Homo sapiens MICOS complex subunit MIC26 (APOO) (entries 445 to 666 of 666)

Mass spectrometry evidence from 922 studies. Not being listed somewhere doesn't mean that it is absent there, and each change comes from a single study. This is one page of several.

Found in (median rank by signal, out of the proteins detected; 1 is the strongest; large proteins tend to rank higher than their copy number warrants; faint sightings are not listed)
  HT-29 cells | rank 4000 of 8300 (4 studies, 2300 to 5000)
  NALM-6 cells | rank 4000 of 8100 (1 study)
  dermal fibroblasts | rank 3400 of 5800 (6 studies, 1700 to 5400)
  GSC456 glioblastoma stem cells | rank 3700 of 7000 (1 study)
  IMR-90 cells | rank 3800 of 7500 (1 study)
  SK-BR-3 cells | rank 3400 of 5700 (2 studies, 3300 to 3400)
  143B cells | rank 3000 of 4500 (1 study)
  SUM159PT cells | rank 3300 of 5600 (5 studies, 2600 to 3900)
  COR-L24 cells | rank 4200 of 8500 (1 study)
  testis | rank 3400 of 5700 (1 study)
  MEL202 R625G-DEG cells | rank 4100 of 7900 (1 study)
  SKOV3-IP1 cells | rank 3600 of 6300 (1 study)
  Panc 10.05 cells | rank 3400 of 5500 (1 study)
  low-grade serous ovarian carcinoma cell lines | rank 3400 of 5500 (1 study)
  CD4+CCR6+ T cells | rank 3200 of 5000 (1 study)
  oral squamous cell carcinoma | rank 3100 of 4600 (1 study)
  Huh7 cells (Homo sapiens with MERS coronavirus) | rank 3900 of 6900 (1 study)
  memory T cells | rank 3500 of 5500 (1 study)
  tumor | rank 3700 of 6200 (1 study)
  LPS141 cells | rank 4300 of 8200 (1 study)
  pancreatic tumor | rank 4300 of 8200 (2 studies, 3100 to 5500)
  MD55A3 cells | rank 4100 of 7700 (1 study)
  MDA-MB-468 cells | rank 3700 of 6200 (4 studies, 1500 to 4500)
  Capan-2 cells | rank 3300 of 4900 (1 study)
  osteosarcoma cells | rank 4000 of 7100 (1 study)
  fibroblasts (Homo sapiens with human cytomegalovirus) | rank 3900 of 6600 (1 study)
  VL-17A cells | rank 3700 of 6100 (1 study)
  HUVEC-CS cells | rank 3700 of 5900 (1 study)
  CD34+ hematopoietic stem/progenitor cells | rank 4000 of 7000 (1 study)
  naive T cells | rank 3500 of 5400 (1 study)
  U2OS cells | rank 4100 of 7200 (6 studies, 3600 to 4500)
  enteroids | rank 3900 of 6300 (1 study)
  ARPE-19 cells | rank 4000 of 6600 (2 studies, 3200 to 4800)
  iPSC-derived myoblasts | rank 3700 of 5700 (1 study)
  HL-60 cells | rank 3800 of 5800 (2 studies, 3600 to 3900)
  kidney tubular epithelial cells | rank 4900 of 9200 (1 study)
  intestinal epithelial cell monolayers | rank 3800 of 5500 (1 study)
  embryoid bodies | rank 4400 of 7200 (1 study)
  liver spheroids | rank 4000 of 5900 (1 study)
  synovial fibroblasts | rank 4000 of 6000 (1 study)
  Flp-In 293 cells | rank 4600 of 7700 (1 study)
  SNU-423 cells | rank 4200 of 6600 (1 study)
  telencephalic organoids | rank 4000 of 5900 (1 study)
  HaCaT cells (Homo sapiens with Human alphaherpesvirus 1) | rank 4000 of 5800 (1 study)
  MCF7 and T47D cells | rank 4600 of 7400 (1 study)
  JJN-3 cells | rank 4900 of 8400 (1 study)
  EGI-1 cells | rank 4100 of 5800 (1 study)
  1BR3-hTERT cells | rank 4600 of 7400 (1 study)
  head and neck squamous cell carcinoma tumor | rank 5100 of 9200 (1 study)
  placenta barrier model | rank 4500 of 7000 (1 study)
  bone marrow mesenchymal stem cells | rank 4500 of 7100 (1 study)
  HPAC cells | rank 4200 of 6100 (1 study)
  renal proximal tubular epithelial cells (Homo sapiens with BK polyomavirus) | rank 4700 of 7500 (1 study)
  giant cell tumor of bone cells | rank 4500 of 7000 (1 study)
  midbrain organoids | rank 4300 of 6300 (1 study)
  organotypic epidermis | rank 4400 of 6700 (1 study)
  LNCaP AI cells | rank 4500 of 6700 (1 study)
  renal proximal tubular epithelial cells | rank 4700 of 7500 (1 study)
  LM2 cells | rank 4700 of 7400 (1 study)
  cervical squamous cell carcinoma cells | rank 4400 of 6300 (1 study)
  U1 cells (Homo sapiens with Human immunodeficiency virus 1) | rank 4400 of 6400 (1 study)
  Ramos cells | rank 4500 of 6600 (1 study)
  Ewing sarcoma cells | rank 4700 of 7300 (1 study)
  RC-K8 cells | rank 4900 of 7800 (1 study)
  OCI-Ly1 cells | rank 5000 of 7900 (1 study)
  iPSC-derived astrocytes (Homo sapiens with JC polyomavirus) | rank 4900 of 7600 (1 study)
  mesangial cells | rank 4700 of 6800 (1 study)
  osteoblasts | rank 4800 of 7100 (1 study)
  mammary xenograft tumor (Homo sapiens with Mus musculus) | rank 5300 of 8300 (1 study)
  urothelial cells (Homo sapiens with BK polyomavirus) | rank 5000 of 7500 (1 study)
  urothelial cells | rank 5200 of 7500 (1 study)
  KCNR cells | rank 5700 of 8700 (1 study)
  Mast97 cells | rank 5900 of 8700 (1 study)
  1321N1 cells | rank 6600 of 11000 (1 study)
  foreskin fibroblasts | rank 6200 of 9000 (1 study)

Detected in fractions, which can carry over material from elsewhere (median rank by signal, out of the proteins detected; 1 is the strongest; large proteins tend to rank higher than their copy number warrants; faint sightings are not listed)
  P493-6 cells, membranes | rank 130 of 2700 (1 study)
  HEK293T cells, mitochondria | rank 240 of 2800 (3 studies, 160 to 390)
  HAP1 cells, mitochondria | rank 260 of 2700 (1 study)
  HCT116 cells, mitochondria | rank 280 of 2700 (1 study)
  substantia nigra, synaptosomes | rank 180 of 1100 (1 study)
  induced pluripotent stem cells, mitochondria-enriched membranes | rank 340 of 3300 (1 study)
  SK-N-BE(2)-C cells, plasma membrane | rank 430 of 4900 (1 study)
  kidney tubulointerstitium, cellular fraction | rank 290 of 2000 (1 study)
  SHEP21N cells, membranes | rank 400 of 3200 (1 study)
  HEK293F cells, microsomes | rank 440 of 3500 (1 study)
  glomerulus, cellular fraction | rank 380 of 2300 (1 study)
  MDA-MB-231 cells, membranes | rank 520 of 4300 (1 study)
  hippocampus, RIPA buffer extract | rank 510 of 4200 (1 study)
  NCI-H358 tumoroids, extracellular matrix extract | rank 420 of 2500 (1 study)
  HEK293 cells, mitochondria | rank 500 of 3400 (5 studies, 74 to 690)
  skeletal muscle, mitochondria-enriched fraction | rank 300 of 1100 (1 study)
  U2OS cells, mitochondrial membranes | rank 590 of 3600 (1 study)
  Kelly cells, plasma membrane | rank 600 of 3400 (1 study)
  retina, RIPA buffer extract | rank 720 of 4600 (1 study)
  K562 cells, mitochondria | rank 650 of 3100 (1 study)
  neuroblastoma xenograft, plasma membrane | rank 750 of 4300 (1 study)
  IMR-5 cells, plasma membrane | rank 800 of 4500 (1 study)
  SK-N-AS cells, plasma membrane | rank 800 of 4400 (1 study)
  glioblastoma cells, mitochondria-associated membranes | rank 1100 of 7500 (1 study)
  SH-SY5Y cells, plasma membrane | rank 970 of 4600 (1 study)
  angular gyrus, Sarkosyl-soluble fraction | rank 910 of 4000 (1 study)
  HEK293F cells, nucleus | rank 1100 of 5100 (1 study)
  U2OS cells, mitochondria-enriched membranes | rank 1000 of 3900 (1 study)
  spinal cord, synaptoneurosomes | rank 1300 of 5500 (1 study)
  HCT116 cells, nucleus | rank 1200 of 4700 (1 study)
  NLF cells, plasma membrane | rank 1200 of 4300 (1 study)
  kidney organoids, cellular fraction | rank 1200 of 4100 (1 study)
  LAPC-4 cells, extracellular vesicles | rank 1400 of 5600 (1 study)
  MDA-MB-231 cells, nucleus | rank 1300 of 4600 (1 study)
  engineered vascular tissue, soluble extract | rank 1800 of 8100 (1 study)

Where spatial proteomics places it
  mitochondrion | U2OS cells, NCI-H1568 cells, NCI-H1975 cells, NCI-H2009 cells, NCI-H727 cells, Flp-In 293 cells, MRC-5 cells, fibroblasts, liver, HEK293 cells, SGBS adipocytes, THP-1 cells, iNeurons, iPSC-CMs, A549 cells

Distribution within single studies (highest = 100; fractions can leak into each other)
  SK-BR-3 cells 100, BT-549 cells 88, HCC1569 cells 88, HCC1954 cells 85, down to HCC1187 cells 45
  T47D cells 100, MDA-MB-157 cells 91, HCC1419 cells 85, SUM149PT cells 82, down to HCC38 cells 37
  SK-MEL-1 cells 100, SH-4 cells 78, SK-MEL-3 cells 76, A375 cells 52, down to G-361 cells 39
  Kasumi-10 cells 100, TANOUE cells 89, ALL-PO cells 81, NALM-16 cells 66, down to SUP-B15 cells 38
  TT cells 100, SU.86.86 cells 68, KYSE-270 cells 61, COR-L24 cells 37
  fractions of trophectoderm stem cells: nanovesicles 100
  adipocytes 100, white adipose tissue 64, stromal vascular fraction 48
  PLC/PRF/5 cells 100, SNU-182 cells 90, SNU-387 cells 61, HLF cells 52, down to HuH-1 cells 20
  PANC-1 cells 100, Panc 10.05 cells 78, MIA PaCa-2 cells 76, HPAC cells 49, down to AsPC-1 cells 28
  PLC/PRF/5 cells 100, SNU-182 cells 90, SNU-387 cells 60, HLF cells 52, down to HuH-1 cells 20
  OVSAHO cells 100, KURAMOCHI cells 76, SK-OV-3 cells 70, ES-2 cells 61, down to IGROV1 cells 28
  fractions of HEK293T cells: whole 100, microsomes 49, REEP5-positive ER membrane vesicles 38
  fractions of MDA-MB-231 cells: motile vesicles 100, blebbisomes 86, large extracellular vesicles 23

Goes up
  human A549 lung carcinoma cells | PRDX6 knockdown vs control siRNA, both with 4 Gy ionizing radiation | 1.6× (n=3)
  human ASC/TERT1 adipose-derived mesenchymal stem cells carrying an empty vector | osteogenic induction for 14 days vs growth medium (day 0), mock control cells | 1.8× (n=3)
  primary human brain astrocytes cultured from healthy cortical tissue | SARS-CoV-2 infection vs mock | 1.6× (n=3)
  primary human brain astrocytes cultured from healthy cortical tissue | HIV-1 and SARS-CoV-2 co-infection vs mock | 1.9× (n=3)
  10-week cortical organoids differentiated from human induced pluripotent stem cells vs human induced pluripotent stem cells (UCLiOO017-A-1 line) | cortical organoids (BrainPhys medium) vs undifferentiated iPSCs | 1.9× (n=3)
  human neocortex-derived neuroepithelial stem cell cultures | 30 days of differentiation vs undifferentiated stem cells | 3.4× (n=3)
  human neocortex-derived neuroepithelial stem cell cultures | 60 days of differentiation vs undifferentiated stem cells | 5× (n=3)
  human neocortex-derived neuroepithelial stem cell cultures | 90 days of differentiation vs undifferentiated stem cells | 5.2× (n=3)
  human neocortex-derived neuroepithelial stem cell cultures | 120 days of differentiation vs undifferentiated stem cells | 4.7× (n=2)
  adipocytes differentiated in culture from stromal vascular fraction cells of human subcutaneous adipose tissue | rosiglitazone vs solvent control | 3.9× (n=7)
  human HMC3 microglial cells | narciclasine (24 h) vs DMSO | 1.6× (n=3)
  human HMC3 microglial cells | Torin2 (24 h) vs DMSO | 1.9× (n=3)
  proliferative early-passage human IMR90 lung fibroblasts | Inflachromene (5 days) vs untreated | 1.7× (n=3)
  H9 human embryonic stem cells differentiating into induced neurons by NGN2 induction | day 10 vs day 0 of neuronal differentiation | 1.4× (n=2)
  H9 human embryonic stem cells differentiating into induced neurons by NGN2 induction | day 12 vs day 0 of neuronal differentiation | 1.5× (n=2)
  day-12 induced neurons derived from human H9 embryonic stem cells | ATG12 knockout vs wild type | 1.5× (n=3)
  day-12 induced neurons derived from human H9 embryonic stem cells | Torin vs untreated, in quintuple ER-phagy receptor knockout | 1.4× (n=3)
  human iPSC-derived NGN2-induced glial-free excitatory neurons (igNeurons) differentiated from iPSCs | 9 days of differentiation vs undifferentiated iPSCs | 1.7× (n=3)
  human iPSC-derived NGN2-induced glial-free excitatory neurons (igNeurons) differentiated from iPSCs | day 40 neurons vs undifferentiated iPSCs | 4.2× (n=3)
  human iPSC-derived cells carrying doxycycline-inducible NGN2, cultured feeder-free | day 14 of neuronal induction vs undifferentiated iPSCs | 1.6× (n=3)
  human induced pluripotent stem cells 201B7 vs human dermal fibroblasts HDF1388 in culture | iPSC 201B7 vs parental dermal fibroblasts | 4.5× (n=3)
  human iPSC-derived cardiomyocytes | day 60 vs day 5 of maturation, cTnC D65A mutant | 3.9× (n=3)
  human KOLF2.1J iPSCs differentiated into neurons in culture | day 7 of neuronal differentiation vs undifferentiated iPSCs | 2× (n=5)
  human KOLF2.1J iPSCs differentiated into neurons in culture | day 10 of neuronal differentiation vs undifferentiated iPSCs | 1.9× (n=5)
  human KOLF2.1J iPSCs differentiated into neurons in culture | day 14 of neuronal differentiation vs undifferentiated iPSCs | 3× (n=5)
  human KOLF2.1J iPSCs differentiated into neurons in culture | day 21 of neuronal differentiation vs undifferentiated iPSCs | 3.4× (n=5)
  human KOLF2.1J iPSCs differentiated into neurons in culture | day 28 of neuronal differentiation vs undifferentiated iPSCs | 3.6× (n=5)
  human NGN3-inducible iPSC-derived neurons (NGN3m line) differentiated in culture | day 5 vs day 0 of doxycycline-induced NGN3 differentiation | 2.1× (n=3)
  human NGN3-inducible iPSC-derived neurons (NGN3m line) differentiated in culture | day 5 vs day 3 of doxycycline-induced NGN3 differentiation | 1.6× (n=3)
  human Ff-I01 iPSCs differentiated into hepatocyte-like cells in 2D culture | day 17 of differentiation vs day 0 iPSCs | 1.5× (n=2)
  immortalized human KM155C25 skeletal muscle satellite cells | differentiation day 3 (72 h) vs proliferating myoblasts (day -1) | 1.4× (n=3)
  immortalized human KM155C25 skeletal muscle satellite cells | differentiation day 4 (96 h) vs proliferating myoblasts (day -1) | 1.5× (n=3)
  human LNCaP prostate cancer cells grown as 3D organoids in matrix | bicalutamide-resistant vs parental | 1.7× (n=4)
  human LNCaP prostate cancer cells grown as 3D organoids in matrix | apalutamide-resistant vs parental | 1.6× (n=4)
  human MCF7 breast cancer cells | STARD7 shRNA knockdown vs control shRNA | 1.6× (n=3)
  human MCF7 breast cancer cells | tamoxifen-resistant (TAMR) vs parental, both serum-starved and unstimulated | 1.6× (n=3)
  primary human myotubes differentiated in culture from skeletal muscle myoblasts in serum-free medium | day 10 vs day 1 of differentiation, without IGF1 | 3.3× (n=4)
  primary human myotubes differentiated in culture from skeletal muscle myoblasts in serum-free medium | day 10 vs day 1 of differentiation, with IGF1 | 2.3× (n=4)
  human OMM2.5 uveal melanoma cells expressing Cas9 with a doxycycline-inducible CDS2 sgRNA | doxycycline-induced CDS2 knockout vs DMSO vehicle | 1.6× (n=3)
  human PANC-1 pancreatic cancer cells | RMC-7977 (168 h) vs DMSO | 2.3× (n=3)
  human PaTu-8902 pancreatic cancer cells | 500 nM brequinar (7 days) vs DMSO | 1.4× (n=3)
  orthotopic tumours from human LNCaP prostate cancer cells grown in the prostate of male nude mice | castration-resistant LNCaP-AI vs hormone-naive LNCaP tumours | 2.9× (n=3)
  human SH-SY5Y neuroblastoma cells | retinoic acid (7 days) vs vehicle | 1.8× (n=3)
  human SH-SY5Y neuroblastoma cells | differentiated vs undifferentiated, wild type | 1.6× (n=3)
  human SH-SY5Y neuroblastoma cells | retinoic acid in 10% FBS for 6 days vs undifferentiated | 3× (n=3)
  human SH-SY5Y neuroblastoma cells | retinoic acid then retinoic acid plus TPA in 10% FBS for 6 days vs undifferentiated | 2.2× (n=3)
  human SH-SY5Y neuroblastoma cells | retinoic acid in 3% FBS for 6 days vs undifferentiated | 2.5× (n=3)
  human SH-SY5Y neuroblastoma cells | retinoic acid then retinoic acid plus TPA in 3% FBS for 6 days vs undifferentiated | 2.1× (n=3)
  human SH-SY5Y neuroblastoma cells | differentiation for 10 days vs undifferentiated, wild type | 1.9× (n=3)
  vastus lateralis skeletal muscle of adult men | long-term endurance training vs untrained, in men | 1.3× (n=9)
  patient-derived SU-DIPGXIII diffuse midline glioma cells | FB23-2 (8 µM, 24 h) vs DMSO | 1.5× (n=3)
  human SW620 colorectal cancer cells | oxaliplatin vs untreated, both with OGT knockdown | 4.9× (n=3)
  human THP-1 cells | Semliki Forest virus infection vs mock | 1.7× (n=4)

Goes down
  human A1847 ovarian cancer cells | thalidomide-degrader-resistant vs parental | 1.9× (n=4)
  human Calu-3 cells | SARS-CoV-2 infection (24 h) vs mock | 1.3× (n=3)
  mitochondria isolated from cultured human cells | STOML2 knockout vs wild type | 2.8× (n=3)
  human HEK293 cells | MRPS27 knockout vs wild type | 1.8× (n=4)
  human HEK293T cells | MG132 vs DMSO in complete medium | 1.9× (n=4)
  human HEK293T cells | MG132 vs DMSO in cysteine-free medium | 1.7× (n=4)
  immature hepatocytes (day 16 of differentiation) derived from human embryonic stem cells | HNF4A DNA-binding domain deletion vs wild type, at day 16 | 1.7× (n=4)
  human HT-29 colorectal adenocarcinoma cells | 25 µM mitragynine (24 h) vs DMSO vehicle | 2.8× (n=5)
  human HT-29 colorectal adenocarcinoma cells | 50 µM mitragynine (24 h) vs DMSO vehicle | 1.6× (n=5)
  human induced pluripotent stem cells differentiated into keratinocytes in culture | passage 0 vs day 17 of differentiation | 1.5× (n=5)
  human JeKo-1 mantle cell lymphoma cells with CRISPR activation | RNF19B activation vs non-targeting control, both after CTL019 CAR-T cells | 1.6× (n=3)
  lysosomes isolated by Lyso-IP from human K562 CRISPRi cells (total lysosomal extract) | MYLIP knockdown vs non-targeting control | 1.5× (n=3)
  formalin-fixed paraffin-embedded liver tissue from patients with hepatocellular carcinoma | lymphocyte-rich hepatocellular carcinoma vs adjacent normal tissue | 1.7× (n=13)
  WHO grade I meningioma tumour tissue from patients | formalin-fixed paraffin-embedded vs fresh frozen preservation | 1.7× (n=8)
  human induced pluripotent stem cell-derived retinal pigment epithelium monolayers | 48 h after enzymatic dissociation vs undissociated monolayer | 1.4× (n=3)
  human SUM159 breast cancer cells | MZ1-resistant vs parental | 1.5× (n=4)
  trophoblast organoids derived from human trophoblast stem cells | BAP1 overexpression vs control | 2.6× (n=3)

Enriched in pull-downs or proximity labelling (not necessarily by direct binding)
  anti-FLAG pull-downs from human cultured cells | TMEM126A-Flag pull-down vs wild-type control, digitonin | 10× (n=3)
  anti-FLAG pull-downs from human HEK293 cells | FLAG-SFXN4 pull-down vs control pull-down | 5.8× (n=3)
  anti-FLAG pull-downs of mitochondria from human HEK293 Flp-In T-REx cells | FLAG-TOM20 pull-down vs control pull-down | 7.6× (n=4)
  antibody-guided proximity-labeling pull-downs from human HEK293T cells | anti-SSBP1 antibody vs control IgG | quantified only in SSBP1 antibody (n=3)
  antibody-guided proximity-labeling pull-downs from human HEK293T cells | anti-TOMM20 antibody vs control IgG | 15× (n=3)
  APEX proximity-labelling pull-downs from human HEK293T cells | APEX-p62 pull-down vs APEX alone | 2.1× (n=5)
  anti-FLAG pull-downs from mitochondria of human HEK293T cells | TOMM22-FLAG pull-down vs empty vector pull-down | 9.5× (n=4)
  anti-FLAG pull-downs from mitochondria of human HEK293T cells | TOMM22-FLAG pull-down vs empty vector pull-down, both after tBu-PhoX crosslinking | 9.4× (n=5)
  anti-His pull-downs from human HEK293T Flp-In T-REx cells after DSP cross-linking and digitonin lysis | AFG3L2-His pull-down vs cells without His-tagged bait | 11× (n=4)
  anti-His pull-downs from human HEK293T Flp-In T-REx cells after DSP cross-linking and digitonin lysis | AFG3L2 E408Q-His pull-down vs cells without His-tagged bait | 9.7× (n=4)
  streptavidin pull-downs from human cells with doxycycline-induced NRAS Q61R expression after 14 days of senescence induction | 673A-Ald probe pull-down vs DMSO no-probe control | quantified only in 673A-Ald probe (n=4)

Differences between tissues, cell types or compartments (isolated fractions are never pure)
  Homo sapiens | primary adipocytes vs stromal vascular fraction | 2.1× higher (n=7)
  extracellular vesicles isolated by density gradient from postmortem brain tissue of individuals with Alzheimer's disease | density fraction 7 (mitochondria-enriched EVs) vs fraction 4 (endo-lysosomal-enriched EVs) | 13× higher (n=8)
  Homo sapiens CD4+ T cells | membrane/organelle fraction vs cytosol, resting cells | 3× higher (n=3)
  Homo sapiens | cultured fibroblasts vs cultured keratinocytes | 6.2× lower (n=5)
  laser-microdissected epithelial cells from human fallopian tube lesions and high-grade serous carcinoma | FOXJ1-positive vs FOXJ1-negative epithelium | 1.8× higher (n=25)
  Homo sapiens HEK293F cells | nuclear fraction vs cytoplasmic fraction | 7.2× higher (n=4)
  human HEK293T cells expressing cleavable epitope-tagged REEP5 | microsomes vs cell lysate | 2.1× lower (n=3)
  Homo sapiens | hiPS cells vs HEK293 cells, both carrying inducible KRAB-dCas9 | 3.1× higher (n=3)
  Homo sapiens | KURAMOCHI vs NIHOVCAR3 cells | 1.8× higher (n=6)
  Homo sapiens | KURAMOCHI vs CAOV3 cells | 1.6× higher (n=6)
  Homo sapiens | liver sinusoidal endothelial cells vs hepatocytes | 7.1× lower (n=3)
  Homo sapiens | hSYN1::dTomato+ neurons vs SOX2::EGFP+ progenitors at day 60 | 1.5× higher (n=3)
  Homo sapiens | hSYN1::dTomato+ neurons vs SOX2::EGFP+ progenitors at day 90 | 1.5× higher (n=3)
  Homo sapiens | hSYN1::dTomato+ neurons vs SOX2::EGFP+ progenitors at day 120 | 1.3× higher (n=3)
  Homo sapiens | islets vs exocrine tissue, non-pregnant | 1.7× higher (n=6)
  Homo sapiens | PC3 vs 22RV1 cells, both vehicle controls in full medium | 2.8× lower (n=2)
  Homo sapiens trophectoderm stem cells | extruded nanovesicles vs whole cell lysate | quantified only in Extruded NVs (n=5)